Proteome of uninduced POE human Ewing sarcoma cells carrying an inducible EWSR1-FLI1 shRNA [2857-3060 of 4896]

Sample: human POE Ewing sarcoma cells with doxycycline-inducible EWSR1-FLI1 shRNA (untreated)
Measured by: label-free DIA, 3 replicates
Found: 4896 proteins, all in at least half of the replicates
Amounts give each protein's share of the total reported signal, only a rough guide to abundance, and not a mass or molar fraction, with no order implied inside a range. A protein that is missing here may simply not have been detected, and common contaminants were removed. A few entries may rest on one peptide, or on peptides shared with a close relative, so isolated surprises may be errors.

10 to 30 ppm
AAMP (Angio-associated migratory cell protein) [Q13685]
AAR2 (Protein AAR2 homolog) [Q9Y312]
AATF (Protein AATF) [Q9NY61]
ABCC1 (Multidrug resistance-associated protein 1) [P33527]
ABRAXAS2 (BRISC complex subunit Abraxas 2) [Q15018]
ACTB (Actin, cytoplasmic 1) [P60709]
ADAM10 (Disintegrin and metalloproteinase domain-containing protein 10) [O14672]
AFG2A (ATPase family gene 2 protein homolog A) [Q8NB90]
AGFG1 (Arf-GAP domain and FG repeat-containing protein 1) [P52594]
AK3 (GTP:AMP phosphotransferase AK3, mitochondrial) [Q9UIJ7]
ALG3 (Dol-P-Man:Man(5)GlcNAc(2)-PP-Dol alpha-1,3-mannosyltransferase) [Q92685]
ANKRA2 (Ankyrin repeat family A protein 2) [Q9H9E1]
ARFIP2 (Arfaptin-2) [P53365]
ASS1 (Argininosuccinate synthase) [P00966]
ATAD2 (ATPase family AAA domain-containing protein 2) [Q6PL18]
ATG16L1 (Autophagy-related protein 16-1) [Q676U5]
ATG5 (Autophagy protein 5) [Q9H1Y0]
ATP6V1D (V-type proton ATPase subunit D) [Q9Y5K8]
B2M (Beta-2-microglobulin) [P61769]
BANF1 (Barrier-to-autointegration factor) [O75531]
BAZ1A (Bromodomain adjacent to zinc finger domain protein 1A) [Q9NRL2]
BCL2L13 (Bcl-2-like protein 13) [Q9BXK5]
BPNT2 (Golgi-resident adenosine 3',5'-bisphosphate 3'-phosphatase) [Q9NX62]
BRD2 (Bromodomain-containing protein 2) [P25440]
BUD31 (Protein BUD31 homolog) [P41223]
C11orf98 (Uncharacterized protein C11orf98) [E9PRG8]
CASP3 (Caspase-3) [P42574]
CBFB (Core-binding factor subunit beta) [Q13951]
CBX8 (Chromobox protein homolog 8) [Q9HC52]
CCNB1 (G2/mitotic-specific cyclin-B1) [P14635]
CDC123 (Translation initiation factor eIF2 assembly protein) [O75794]
CDC42BPB (Serine/threonine-protein kinase MRCK beta) [Q9Y5S2]
CEBPB (CCAAT/enhancer-binding protein beta) [P17676]
CEP250 (Centrosome-associated protein CEP250) [Q9BV73]
CES4A (Carboxylesterase 4A) [Q5XG92]
CFDP1 (Craniofacial development protein 1) [Q9UEE9]
CHAF1B (Chromatin assembly factor 1 subunit B) [Q13112]
CHMP2A (Charged multivesicular body protein 2a) [O43633]
CKM (Creatine kinase M-type) [P06732]
CLPTM1L (Lipid scramblase CLPTM1L) [Q96KA5]
CMSS1 (Protein CMSS1) [Q9BQ75]
CNBP (CCHC-type zinc finger nucleic acid binding protein) [P62633]
DAXX (Death domain-associated protein 6) [Q9UER7]
DCK (Deoxycytidine kinase) [P27707]
DCUN1D5 (DCN1-like protein 5) [Q9BTE7]
DCXR (L-xylulose reductase) [Q7Z4W1]
DDX10 (Probable ATP-dependent RNA helicase DDX10) [Q13206]
DDX20 (Probable ATP-dependent RNA helicase DDX20) [Q9UHI6]
DDX52 (Probable ATP-dependent RNA helicase DDX52) [Q9Y2R4]
DDX56 (Probable ATP-dependent RNA helicase DDX56) [Q9NY93]
DECR2 (Peroxisomal 2,4-dienoyl-CoA reductase [(3E)-enoyl-CoA-producing]) [Q9NUI1]
DHX57 (Putative ATP-dependent RNA helicase DHX57) [Q6P158]
DLG1 (Disks large homolog 1) [Q12959]
DNPEP (Aspartyl aminopeptidase) [Q9ULA0]
DPF2 (Zinc finger protein ubi-d4) [Q92785]
DPM1 (Dolichol-phosphate mannosyltransferase subunit 1) [O60762]
DRG2 (Developmentally-regulated GTP-binding protein 2) [P55039]
ECD (Protein ecdysoneless homolog) [O95905]
EEFSEC (Selenocysteine-specific elongation factor) [P57772]
EIF2AK4 (eIF-2-alpha kinase GCN2) [Q9P2K8]
EIF2D (Eukaryotic translation initiation factor 2D) [P41214]
ELOA (Elongin-A) [Q14241]
EPHB1 (Ephrin type-B receptor 1) [P54762]
ERI1 (3'-5' exoribonuclease 1) [Q8IV48]
ESCO2 (N-acetyltransferase ESCO2) [Q56NI9]
EXOSC8 (Exosome complex component RRP43) [Q96B26]
EYA3 (Protein phosphatase EYA3) [Q99504]
FHIP2A (FHF complex subunit HOOK interacting protein 2A) [Q5W0V3]
FIS1 (Mitochondrial fission 1 protein) [Q9Y3D6]
FKBP9 (Peptidyl-prolyl cis-trans isomerase FKBP9) [O95302]
FMNL3 (Formin-like protein 3) [Q8IVF7]
FUCA1 (Tissue alpha-L-fucosidase) [P04066]
GALM (Galactose mutarotase) [Q96C23]
GFM2 (Ribosome-releasing factor 2, mitochondrial) [Q969S9]
GHITM (Growth hormone-inducible transmembrane protein) [Q9H3K2]
GLUL (Glutamine synthetase) [P15104]
GLYR1 (Cytokine-like nuclear factor N-PAC) [Q49A26]
GNB4 (Guanine nucleotide-binding protein subunit beta-4) [Q9HAV0]
GSTK1 (Glutathione S-transferase kappa 1) [Q9Y2Q3]
HAGH (Hydroxyacylglutathione hydrolase, mitochondrial) [Q16775]
HDHD5 (Haloacid dehalogenase-like hydrolase domain-containing 5) [Q9BXW7]
HEXA (Beta-hexosaminidase subunit alpha) [P06865]
HIKESHI (Protein Hikeshi) [Q53FT3]
HLA-C (HLA class I histocompatibility antigen, C alpha chain) [P10321]
ICAM3 (Intercellular adhesion molecule 3) [P32942]
IFT88 (Intraflagellar transport protein 88 homolog) [Q13099]
IRF2BP2 (Interferon regulatory factor 2-binding protein 2) [Q7Z5L9]
ITGA5 (Integrin alpha-5) [P08648]
JCAD (Junctional cadherin 5-associated protein) [Q9P266]
KIF2C (Kinesin-like protein KIF2C) [Q99661]
KIFC1 (Kinesin-like protein KIFC1) [Q9BW19]
KLC4 (Kinesin light chain 4) [Q9NSK0]
LRRC57 (Leucine-rich repeat-containing protein 57) [Q8N9N7]
MAGED1 (Melanoma-associated antigen D1) [Q9Y5V3]
MAN2A1 (Alpha-mannosidase 2) [Q16706]
MLF2 (Myeloid leukemia factor 2) [Q15773]
MRPL43 (Large ribosomal subunit protein mL43) [Q8N983]
MRPL55 (Large ribosomal subunit protein mL55) [Q7Z7F7]
MRPS11 (Small ribosomal subunit protein uS11m) [P82912]
MT-ND5 (NADH-ubiquinone oxidoreductase chain 5) [P03915]
MVK (Mevalonate kinase) [Q03426]
MYADM (Myeloid-associated differentiation marker) [Q96S97]
MYL1 (Myosin light chain 1/3, skeletal muscle isoform) [P05976]
MYO5C (Unconventional myosin-Vc) [Q9NQX4]
NAA35 (N-alpha-acetyltransferase 35, NatC auxiliary subunit) [Q5VZE5]
NAB2 (NGFI-A-binding protein 2) [Q15742]
NCS1 (Neuronal calcium sensor 1) [P62166]
NDUFA6 (NADH dehydrogenase [ubiquinone] 1 alpha subcomplex subunit 6) [P56556]
NEDD1 (Protein NEDD1) [Q8NHV4]
NEU2 (Sialidase-2) [Q9Y3R4]
NFKB2 (Nuclear factor NF-kappa-B p100 subunit) [Q00653]
NFS1 (Cysteine desulfurase) [Q9Y697]
NHEJ1 (Non-homologous end-joining factor 1) [Q9H9Q4]
NME4 (Nucleoside diphosphate kinase, mitochondrial) [O00746]
NOL10 (Nucleolar protein 10) [Q9BSC4]
NSMCE3 (Non-structural maintenance of chromosomes element 3 homolog) [Q96MG7]
NUP54 (Nucleoporin p54) [Q7Z3B4]
OCRL (Inositol polyphosphate 5-phosphatase OCRL) [Q01968]
OPTN (Optineurin) [Q96CV9]
PCID2 (PCI domain-containing protein 2) [Q5JVF3]
PDHX (Pyruvate dehydrogenase protein X component, mitochondrial) [O00330]
PDPR (Pyruvate dehydrogenase phosphatase regulatory subunit, mitochondrial) [Q8NCN5]
PFDN2 (Prefoldin subunit 2) [Q9UHV9]
PFDN5 (Prefoldin subunit 5) [Q99471]
PHLDB2 (Pleckstrin homology-like domain family B member 2) [Q86SQ0]
PIGK (GPI-anchor transamidase) [Q92643]
PIGU (GPI-anchor transamidase component PIGU) [Q9H490]
PIK3R4 (Phosphoinositide 3-kinase regulatory subunit 4) [Q99570]
PIWIL1 (Piwi-like protein 1) [Q96J94]
PLP2 (Proteolipid protein 2) [Q04941]
POLE (DNA polymerase epsilon catalytic subunit A) [Q07864]
POLR1B (DNA-directed RNA polymerase I subunit RPA2) [Q9H9Y6]
PPIE (Peptidyl-prolyl cis-trans isomerase E) [Q9UNP9]
PPIL3 (Peptidyl-prolyl cis-trans isomerase-like 3) [Q9H2H8]
PPM1F (Protein phosphatase 1F) [P49593]
PTPRS (Receptor-type tyrosine-protein phosphatase S) [Q13332]
PWP2 (Periodic tryptophan protein 2 homolog) [Q15269]
QRICH1 (Transcriptional regulator QRICH1) [Q2TAL8]
RAB34 (Ras-related protein Rab-34) [Q9BZG1]
RALBP1 (RalA-binding protein 1) [Q15311]
RAP1GDS1 (Rap1 GTPase-GDP dissociation stimulator 1) [P52306]
RPL36A (Large ribosomal subunit protein eL42) [P83881]
RPP38 (Ribonuclease P protein subunit p38) [P78345]
RPRD1A (Regulation of nuclear pre-mRNA domain-containing protein 1A) [Q96P16]
RPS6KA3 (Ribosomal protein S6 kinase alpha-3) [P51812]
RRP9 (U3 small nucleolar RNA-interacting protein 2) [O43818]
RSRC2 (Arginine/serine-rich coiled-coil protein 2) [Q7L4I2]
RTF2 (Replication termination factor 2) [Q9BY42]
SARM1 (NAD(+) hydrolase SARM1) [Q6SZW1]
SCAF11 (Protein SCAF11) [Q99590]
SCP2 (Sterol carrier protein 2) [P22307]
SEC62 (Translocation protein SEC62) [Q99442]
SETD3 (Actin-histidine N-methyltransferase) [Q86TU7]
SIRPA (Tyrosine-protein phosphatase non-receptor type substrate 1) [P78324]
SLC1A4 (Neutral amino acid transporter A) [P43007]
SLC1A5 (Neutral amino acid transporter B(0)) [Q15758]
SLC5A6 (Sodium-dependent multivitamin transporter) [Q9Y289]
SLFN5 (Schlafen family member 5) [Q08AF3]
SMN1 (Survival motor neuron protein) [Q16637]
SPEN (Msx2-interacting protein) [Q96T58]
SQSTM1 (Sequestosome-1) [Q13501]
SSU72 (RNA polymerase II subunit A C-terminal domain phosphatase SSU72) [Q9NP77]
SUCLG2 (Succinate--CoA ligase [GDP-forming] subunit beta, mitochondrial) [Q96I99]
SUMF2 (Inactive C-alpha-formylglycine-generating enzyme 2) [Q8NBJ7]
SYAP1 (Synapse-associated protein 1) [Q96A49]
SYNJ2BP (Synaptojanin-2-binding protein) [P57105]
TAF6 (Transcription initiation factor TFIID subunit 6) [P49848]
TBC1D5 (TBC1 domain family member 5) [Q92609]
TCAF1 (TRPM8 channel-associated factor 1) [Q9Y4C2]
TEX2 (Testis-expressed protein 2) [Q8IWB9]
THOC5 (THO complex subunit 5) [Q13769]
TK1 (Thymidine kinase, cytosolic) [P04183]
TMEM126A (Transmembrane protein 126A) [Q9H061]
TOR1AIP2 (Torsin-1A-interacting protein 2) [Q8NFQ8]
TPP1 (Tripeptidyl-peptidase 1) [O14773]
TPX2 (Targeting protein for Xklp2) [Q9ULW0]
TRAF2 (TNF receptor-associated factor 2) [Q12933]
TRAPPC3 (Trafficking protein particle complex subunit 3) [O43617]
TRMT6 (tRNA (adenine(58)-N(1))-methyltransferase non-catalytic subunit TRM6) [Q9UJA5]
TST (Thiosulfate sulfurtransferase) [Q16762]
TTC38 (Tetratricopeptide repeat protein 38) [Q5R3I4]
TXNDC12 (Thioredoxin domain-containing protein 12) [O95881]
UAP1L1 (UDP-N-acetylhexosamine pyrophosphorylase-like protein 1) [Q3KQV9]
UBE2D3 (Ubiquitin-conjugating enzyme E2 D3) [P61077]
UBQLN1 (Ubiquilin-1) [Q9UMX0]
UBXN6 (UBX domain-containing protein 6) [Q9BZV1]
UBXN7 (UBX domain-containing protein 7) [O94888]
UFSP2 (Ufm1-specific protease 2) [Q9NUQ7]
USP28 (Ubiquitin carboxyl-terminal hydrolase 28) [Q96RU2]
USP48 (Ubiquitin carboxyl-terminal hydrolase 48) [Q86UV5]
UTP18 (U3 small nucleolar RNA-associated protein 18 homolog) [Q9Y5J1]
VCAN (Versican core protein) [P13611]
VPS11 (Vacuolar protein sorting-associated protein 11 homolog) [Q9H270]
VPS25 (Vacuolar protein-sorting-associated protein 25) [Q9BRG1]
VPS28 (Vacuolar protein sorting-associated protein 28 homolog) [Q9UK41]
VPS33A (Vacuolar protein sorting-associated protein 33A) [Q96AX1]
WDR44 (WD repeat-containing protein 44) [Q5JSH3]
WIZ (Protein Wiz) [O95785]
XRCC4 (DNA repair protein XRCC4) [Q13426]
ZBTB11 (Zinc finger and BTB domain-containing protein 11) [O95625]
ZC3HAV1L (Zinc finger CCCH-type antiviral protein 1-like) [Q96H79]
ZC3HC1 (Zinc finger C3HC-type protein 1) [Q86WB0]
ZNF444 (Zinc finger protein 444) [Q8N0Y2]
ZNF609 (Zinc finger protein 609) [O15014]